NOL7 Nucleolar protein 7 in Chlorocebus sabaeus [A0A0D9R5A8]

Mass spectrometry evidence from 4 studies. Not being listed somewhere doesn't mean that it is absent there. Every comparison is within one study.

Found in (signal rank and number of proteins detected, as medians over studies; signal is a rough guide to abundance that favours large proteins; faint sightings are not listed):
COS-7 cells	#2100 of 7900 (1 study)
Vero E6 cells (Chlorocebus sabaeus with Severe acute respiratory syndrome coronavirus 2)	#1700 of 4400 (3 studies, 940 to 2400)
Vero E6 cells	#2000 of 5100 (2 studies, 1700 to 2400)